## RBOHB, Respiratory burst oxidase homolog protein B, Oryza sativa

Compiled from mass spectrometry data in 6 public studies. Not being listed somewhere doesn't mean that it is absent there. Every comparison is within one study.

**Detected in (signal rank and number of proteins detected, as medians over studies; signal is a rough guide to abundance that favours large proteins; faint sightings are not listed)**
shoot (Oryza sativa with Rhizoctonia solani) [no. 1000 of 4300 (1 study)]
shoot [no. 1100 of 4300 (1 study)]
leaf [no. 2400 of 6800 (4 studies, 1100 to 4100)]

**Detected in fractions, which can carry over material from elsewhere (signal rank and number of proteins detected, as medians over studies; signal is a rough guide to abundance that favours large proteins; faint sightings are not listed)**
etiolated seedling, plasma membrane [no. 44 of 1500 (1 study)]
leaf, plasma membrane [no. 63 of 2000 (1 study)]
leaf sheath, plasma membrane [no. 81 of 1900 (1 study)]
shoot, extracellular vesicles [no. 250 of 3900 (1 study)]
shoot, extracellular vesicles (Oryza sativa with Rhizoctonia solani) [no. 250 of 3300 (1 study)]

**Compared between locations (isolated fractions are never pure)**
Oryza sativa | seed vs leaf | 2.1× lower (n=3)